PF3D7_1338900, Serine/threonine protein kinase, putative, Plasmodium falciparum

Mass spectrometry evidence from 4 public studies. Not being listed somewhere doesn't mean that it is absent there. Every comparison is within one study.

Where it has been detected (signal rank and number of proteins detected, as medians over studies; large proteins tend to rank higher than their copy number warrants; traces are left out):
* gametocytes — no. 1300 of 3300 (2 studies, 440 to 2200)
* stage V gametocytes — no. 1100 of 2300 (1 study)
* cultured cells — no. 2200 of 4100 (1 study)
* asexual blood stage (Plasmodium falciparum with Homo sapiens) — no. 3700 of 5900 (1 study)